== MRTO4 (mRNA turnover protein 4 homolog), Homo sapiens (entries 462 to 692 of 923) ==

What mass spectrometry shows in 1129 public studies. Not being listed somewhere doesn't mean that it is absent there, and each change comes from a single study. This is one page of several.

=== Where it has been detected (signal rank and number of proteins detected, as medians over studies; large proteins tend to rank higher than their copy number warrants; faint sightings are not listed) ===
- acute myeloid leukemia cells  no. 1600 of 4300 (1 study)
- kidney tubular epithelial cells  no. 2400 of 9200 (1 study)
- ACH-3P cells  no. 1300 of 2600 (1 study)
- iPSC-derived astrocytes (Homo sapiens with JC polyomavirus)  no. 2200 of 7600 (1 study)
- IMR-32 cells  no. 1400 of 3200 (1 study)
- naive pluripotent stem cells  no. 1700 of 4300 (1 study)
- brain organoids (Homo sapiens with Oropouche virus)  no. 1800 of 5200 (1 study)
- pancreatic ductal adenocarcinoma cells  no. 970 of 1400 (1 study)
- iPSC-derived neural cells  no. 2300 of 8300 (1 study)
- KCNR cells  no. 2400 of 8700 (1 study)
- limbal epithelial stem cells  no. 1700 of 4100 (1 study)
- SNU-387 cells  no. 2000 of 6300 (2 studies, 1400 to 2700)
- bone marrow plasma cells  no. 1800 of 4900 (2 studies, 1700 to 1900)
- HMEC-1 cells  no. 1500 of 3300 (1 study)
- HK-2 cells  no. 1800 of 4600 (2 studies, 1100 to 2500)
- vertebra  no. 2000 of 5700 (1 study)
- coronary artery endothelial cells  no. 1800 of 4800 (2 studies, 1600 to 2000)
- MDA-MB-436 cells  no. 1100 of 1600 (1 study)
- KURAMOCHI cells  no. 1900 of 5100 (1 study)
- prostate tumor orthograft (Homo sapiens with Mus musculus)  no. 1400 of 3000 (1 study)
- liver endothelial cells  no. 2400 of 8400 (1 study)
- AMO-1 cells  no. 1600 of 3900 (2 studies, 1600 to 1700)
- epithelial cells  no. 1400 of 2900 (1 study)
- skull bone marrow  no. 1700 of 4300 (1 study)
- skull  no. 1700 of 4200 (2 studies, 710 to 2700)
- COR-L24 cells  no. 2400 of 8500 (1 study)
- MUTZ-3 cells  no. 1700 of 4200 (1 study)
- cardiac endothelial cells  no. 2400 of 8400 (1 study)
- HFF-1 cells  no. 1800 of 4700 (4 studies, 830 to 2100)
- LNCaP-abl cells  no. 1100 of 1900 (1 study)
- blood outgrowth endothelial cells  no. 2400 of 8300 (1 study)
- iPSC-derived neurons  no. 2200 of 6800 (6 studies, 400 to 3800)
- CD34+ bone marrow cells  no. 1700 of 4100 (1 study)
- SU-DIPGXIII cells  no. 1400 of 2600 (1 study)
- SW1710 cells  no. 1400 of 2500 (1 study)
- MRC-5 cells (Homo sapiens with Simian adenovirus Y25 with Severe acute respiratory syndrome coronavirus 2)  no. 2100 of 5900 (1 study)
- H9 embryonic stem cells  no. 1800 of 4600 (1 study)
- CD34+ hematopoietic stem/progenitor cells  no. 2200 of 7000 (1 study)
- iPSC-derived cardiac cells  no. 2200 of 6800 (1 study)
- peripheral blood leukemia cells  no. 2000 of 5600 (3 studies, 2000 to 2100)
- cortical plate  no. 1400 of 2600 (1 study)
- lymphoblastoid cells  no. 1600 of 3600 (2 studies, 1400 to 1800)
- dermal microvascular endothelial cells  no. 2200 of 6700 (2 studies, 1900 to 2500)
- luminal progenitor cells  no. 2100 of 5800 (1 study)
- exocrine pancreas  no. 2100 of 5800 (2 studies, 1900 to 2200)
- myotubes  no. 1700 of 3700 (2 studies, 250 to 3100)
- articular chondrocytes  no. 2300 of 7200 (1 study)
- Mast97 cells  no. 2600 of 8700 (1 study)
- Hs 766T cells  no. 1300 of 2100 (1 study)
- skin organoid epidermis  no. 2300 of 7100 (1 study)
- iPSC-derived midbrain progenitor cells  no. 2300 of 6700 (1 study)
- CD4+CCR6+ T cells  no. 1900 of 5000 (1 study)
- DKFZ-BT40 cells  no. 2100 of 5600 (1 study)
- endometrium  no. 1700 of 4000 (1 study)
- HPAC cells  no. 1400 of 2400 (3 studies, 1300 to 1500)
- pancreatic tumor  no. 2500 of 8200 (2 studies, 2400 to 2700)
- SCC13 cells  no. 1800 of 4400 (1 study)
- ovarian tumor  no. 2400 of 7300 (3 studies, 2300 to 3500)
- patient-derived tumoroids  no. 2300 of 6600 (1 study)
- iPSC-derived microglia  no. 2300 of 6700 (2 studies, 2200 to 2400)
- HCT-15 cells  no. 2100 of 5900 (2 studies, 990 to 3300)
- esophagus  no. 2200 of 5900 (2 studies, 1500 to 2800)
- HFFF2 cells (Homo sapiens with Human betaherpesvirus 5)  no. 2300 of 6800 (1 study)
- skin fibroblasts  no. 1900 of 4400 (7 studies, 440 to 3000)
- teratoma  no. 1600 of 3400 (1 study)
- peripheral blood AML blasts  no. 2100 of 5500 (1 study)
- CD3+ T cells  no. 1600 of 3100 (1 study)
- Huh7 cells (Homo sapiens with Zika virus)  no. 1200 of 1800 (1 study)
- SUIT-2 cells  no. 1400 of 2300 (2 studies, 1200 to 1500)
- pancreas  no. 2100 of 5400 (2 studies, 2000 to 2200)
- 92-1 cells  no. 1500 of 2900 (1 study)
- astrocytes (Homo sapiens with Human immunodeficiency virus 1 with Severe acute respiratory syndrome coronavirus 2)  no. 2100 of 5600 (1 study)
- HFFF-TERT fibroblasts (Homo sapiens with Human betaherpesvirus 5)  no. 2400 of 7000 (2 studies, 2100 to 2700)
- podocytes  no. 1500 of 2900 (1 study)
- H1944 cells  no. 1500 of 2700 (1 study)
- HFF-1 cells (Homo sapiens with Monkeypox virus)  no. 1600 of 3000 (1 study)
- HFF-1 cells (Homo sapiens with Human betaherpesvirus 5)  no. 2100 of 5100 (1 study)
- UMRC-2 cells  no. 1400 of 2400 (1 study)
- iPSC-derived podocytes  no. 1700 of 3400 (1 study)
- Huh7 cells (Homo sapiens with Poliovirus)  no. 1200 of 1800 (1 study)
- colorectal tumor  no. 2300 of 6100 (3 studies, 2300 to 3300)
- low-density neutrophils  no. 1700 of 3200 (1 study)
- RCC4 cells  no. 2300 of 6300 (1 study)
- thymus  no. 1600 of 3100 (1 study)
- choroid plexus organoids  no. 2300 of 6300 (1 study)
- NB1 cells  no. 2700 of 8300 (2 studies, 2100 to 3200)
- AML blasts  no. 2200 of 5800 (2 studies, 2100 to 2300)
- GSC456 glioblastoma stem cells  no. 2500 of 7000 (1 study)
- astrocytes  no. 2200 of 5600 (1 study)
- MDA-MB-415 cells  no. 1900 of 4000 (1 study)
- coronary artery smooth muscle cells  no. 1900 of 4000 (1 study)
- DKFZ-BT66 cells  no. 2300 of 5700 (1 study)
- breast tumor  no. 2100 of 4700 (4 studies, 300 to 2600)
- intermediate monocytes  no. 1900 of 4100 (1 study)
- gingival fibroblasts (Homo sapiens with Human alphaherpesvirus 1)  no. 2200 of 5200 (1 study)
- bronchial epithelial cells (Homo sapiens with Severe acute respiratory syndrome coronavirus 2)  no. 2200 of 5400 (1 study)
- pancreatic duct-like organoids  no. 2100 of 5000 (2 studies, 1600 to 2700)
- dermal fibroblasts  no. 2300 of 5900 (5 studies, 1400 to 2400)
- enteroids  no. 2400 of 6300 (1 study)
- LX-2 cells  no. 2600 of 7300 (2 studies, 2100 to 3100)
- monocyte-derived macrophages  no. 2300 of 5700 (5 studies, 490 to 3100)
- melanoma  no. 2600 of 7300 (3 studies, 2400 to 2800)
- epidermal keratinocytes  no. 1800 of 3400 (2 studies)
- pleura  no. 2300 of 5500 (1 study)
- liver  no. 2400 of 6100 (5 studies, 1100 to 4000)
- bronchial epithelial cells (Homo sapiens with Severe acute respiratory syndrome-related coronavirus)  no. 2300 of 5400 (1 study)
- intrahepatic cholangiocarcinoma cell lines  no. 1600 of 2700 (1 study)
- aortic smooth muscle cells  no. 2300 of 5300 (1 study)
- pancreatic tumor epithelium  no. 1800 of 3200 (1 study)
- RERF-LC-KJ cells  no. 1800 of 3300 (1 study)
- Patu-T cells  no. 1600 of 2800 (1 study)
- sonicate fluid  no. 1600 of 2700 (1 study)
- peripheral blood mononuclear cells  no. 2500 of 6100 (4 studies, 1600 to 3100)
- breast  no. 2600 of 6600 (2 studies, 1800 to 3400)
- amniotic fluid cells  no. 1700 of 2700 (1 study)
- bronchial epithelial cells  no. 2400 of 5500 (1 study)
- lung tumor  no. 2600 of 6600 (3 studies, 610 to 4000)
- ascending colon  no. 1500 of 2300 (1 study)
- astrocytes (Homo sapiens with Severe acute respiratory syndrome coronavirus 2)  no. 2400 of 5600 (1 study)
- brainstem organoids  no. 1800 of 3000 (1 study)
- oral squamous cell carcinoma  no. 2200 of 4600 (1 study)
- PL45 cells  no. 1600 of 2500 (1 study)
- regulatory T cells  no. 1800 of 3100 (1 study)
- MKL-1 cells (Homo sapiens with Merkel cell polyomavirus)  no. 2000 of 3900 (1 study)
- MAST109 cells  no. 3000 of 8700 (1 study)
- urothelial cells  no. 2800 of 7500 (1 study)
- low-grade serous ovarian cancer cells  no. 1900 of 3400 (1 study)
- urothelial cells (Homo sapiens with BK polyomavirus)  no. 2900 of 7500 (1 study)
- BT12 cells  no. 1600 of 2400 (1 study)
- skin-derived mast cells  no. 2200 of 4100 (1 study)
- hepatic stellate cells  no. 2700 of 6400 (1 study)
- prostate cancer organoids  no. 2800 of 7100 (1 study)
- THP-1 cells (Homo sapiens with Mycobacterium marinum)  no. 1900 of 3100 (1 study)
- iPSC-derived macrophages  no. 2900 of 7200 (2 studies, 2300 to 3400)
- iPSC-derived cardioids  no. 2300 of 4600 (1 study)
- LNCaP AI cells  no. 2800 of 6700 (1 study)
- valve interstitial cells  no. 3000 of 7600 (1 study)
- HFFF2 cells  no. 2800 of 6700 (1 study)
- epidermis of skin equivalent  no. 2100 of 3700 (1 study)
- tonsil  no. 2500 of 5000 (1 study)
- bone marrow mesenchymal progenitor cells  no. 2100 of 3500 (1 study)
- transplanted colon organoids  no. 2400 of 4700 (1 study)
- organotypic epidermis  no. 2900 of 6700 (1 study)
- midbrain organoids  no. 2800 of 6300 (1 study)
- conventional CD4+ T cells  no. 1900 of 3000 (1 study)
- WaGa cells (Homo sapiens with Merkel cell polyomavirus)  no. 2300 of 4000 (1 study)
- microglia  no. 3100 of 7200 (1 study)
- cardiac fibroblasts  no. 2300 of 3900 (1 study)
- renal proximal tubular epithelial cells  no. 3200 of 7500 (1 study)
- anterior lens capsule  no. 2700 of 5500 (1 study)
- differentiated neurons  no. 2100 of 3200 (1 study)
- renal proximal tubular epithelial cells (Homo sapiens with BK polyomavirus)  no. 3200 of 7500 (1 study)
- KGN cells  no. 2400 of 4100 (3 studies, 2200 to 2800)
- LOUCY cells  no. 2300 of 3600 (1 study)
- dental pulp stem cells  no. 2500 of 4400 (1 study)
- endothelial cells  no. 2500 of 4300 (1 study)
- iPSC-derived retinal pigment epithelium  no. 3300 of 7600 (1 study)
- ovarian carcinoma  no. 2500 of 4400 (1 study)
- adrenal gland  no. 3200 of 6900 (2 studies, 1600 to 4700)
- LGG275 astrocytoma cells  no. 2800 of 5300 (1 study)
- cerebral cortex  no. 3000 of 6100 (2 studies, 1600 to 4400)
- liver spheroids  no. 3000 of 5900 (1 study)
- pancreatic islets  no. 2900 of 5800 (2 studies, 2700 to 3200)
- stratum corneum  no. 2300 of 3500 (1 study)
- Purkinje cells  no. 2300 of 3400 (1 study)
- kidney tubulointerstitium  no. 3300 of 6800 (1 study)
- tumor  no. 3200 of 6200 (1 study)
- thyroid gland  no. 2500 of 4000 (1 study)
- colon goblet cells  no. 3400 of 6800 (1 study)
- craniopharyngioma  no. 2500 of 3600 (1 study)
- meibomian gland carcinoma cells  no. 2500 of 3800 (1 study)
- kidney  no. 3100 of 5400 (2 studies, 2500 to 3700)
- hepatocytes  no. 3000 of 5200 (2 studies, 2900 to 3200)
- colon  no. 3200 of 5600 (2 studies, 2900 to 3400)
- intracellular in epithelial cells (Pseudomonas aeruginosa with Homo sapiens)  no. 2800 of 4200 (1 study)
- retinal pigment epithelium  no. 3600 of 7100 (1 study)
- BeWo b30 cells  no. 2700 of 4000 (1 study)
- head and neck squamous cell carcinoma tumor  no. 4100 of 9200 (1 study)
- mammary epithelial and breast cancer cell lines  no. 2800 of 4300 (1 study)
- pluripotent stem cell-derived neurons  no. 2800 of 4100 (1 study)
- cortical organoids  no. 3100 of 4800 (1 study)
- NT2-D1 cells  no. 3100 of 4800 (1 study)
- temporal cortex  no. 3300 of 5300 (1 study)
- pancreatic neuroendocrine neoplasm  no. 3800 of 7000 (1 study)
- colon mucosa  no. 3200 of 4900 (1 study)
- intestinal epithelial cell monolayers  no. 3500 of 5500 (1 study)
- intestinal organoid monolayers (Homo sapiens with microbial community)  no. 3800 of 6300 (1 study)
- cultured adipocytes  no. 3700 of 6000 (1 study)
- dentate gyrus  no. 3400 of 4900 (1 study)
- exocrine pancreas parenchyma  no. 3800 of 5900 (1 study)
- kidney cortex  no. 4100 of 6200 (1 study)
- prefrontal cortex  no. 5000 of 8500 (1 study)

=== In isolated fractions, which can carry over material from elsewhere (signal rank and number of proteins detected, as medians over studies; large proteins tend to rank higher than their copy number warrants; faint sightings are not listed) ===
- AC16 cells, extracellular vesicles  no. 49 of 2000 (1 study)
- Jurkat cells, extracellular vesicles  no. 72 of 3600 (1 study)
- HEK293 cells, chromatin  no. 130 of 4500 (1 study)
- U2OS cells, chromatin  no. 160 of 4400 (2 studies, 150 to 170)
- virions (Zaire ebolavirus with Homo sapiens)  no. 160 of 3300 (1 study)
- SH-SY5Y cells, extracellular neuromelanin-like granules  no. 140 of 1900 (1 study)
- Huh7 cells, cytoplasm  no. 260 of 5700 (1 study)
- HEK293T cells, microsomes  no. 300 of 6400 (1 study)
- foreskin fibroblasts, nucleus  no. 280 of 4500 (1 study)
- Huh7 cells, nucleus  no. 300 of 4200 (1 study)
- IMR-90 cells, insoluble fraction  no. 440 of 7300 (1 study)
- HEK293 cells, exported nanoparticle-condensate complexes  no. 280 of 2500 (1 study)
- HEK293 cells, Sarkosyl-soluble fraction  no. 320 of 3300 (1 study)
- MDA-MB-231 cells, nucleus  no. 390 of 4600 (1 study)
- mammary epithelial cells, ribosomes  no. 190 of 880 (1 study)
- KBM-7 cells, chromatin  no. 380 of 3200 (1 study)
- HEK293 cells, polysome fractions 9-10  no. 420 of 2900 (1 study)
- H1299 cells, nuclear inclusions  no. 450 of 3300 (1 study)
- RPE1 cells, chromatin  no. 570 of 4600 (1 study)
- SU-DHL-5 cells, chromatin  no. 490 of 3400 (1 study)
- naive pluripotent stem cells, chromatin  no. 700 of 5600 (1 study)
- HCT116 cells, nucleus  no. 580 of 3500 (3 studies, 280 to 650)
- Caco-2 cells, culture medium  no. 440 of 2000 (1 study)
- HEK293F cells, sucrose cushion pellet  no. 450 of 2000 (1 study)
- U2OS cells, nucleus  no. 620 of 3100 (1 study)
- rhabdomyosarcoma cells, membranes  no. 800 of 4500 (1 study)
- NGP cells, plasma membrane  no. 910 of 5500 (1 study)
- HL-60 cells, nucleus  no. 540 of 1900 (1 study)
- MDS-L cells, nucleus  no. 620 of 2400 (1 study)
- MDA-MB-231 cells, extracellular vesicles  no. 550 of 1900 (1 study)
- HEK293 cells, cytosol  no. 750 of 3500 (1 study)
- BEAS-2B cells, nucleus  no. 760 of 3600 (1 study)
- U2OS cells, microtubule-enriched residue  no. 700 of 2800 (1 study)
- MIA PaCa-2 cells, membranes  no. 620 of 2300 (1 study)
- MCF7 cells, extracellular vesicles  no. 700 of 2600 (1 study)
- HAP1 cells, nucleus  no. 670 of 2400 (1 study)
- LAPC-4 cells, extracellular vesicles  no. 1000 of 5600 (1 study)
- NCI-H358 cells in decellularized lung scaffold, extracellular matrix extract (Homo sapiens with Rattus norvegicus)  no. 770 of 3000 (1 study)
- HEK293 cells, nucleoplasm  no. 830 of 3400 (1 study)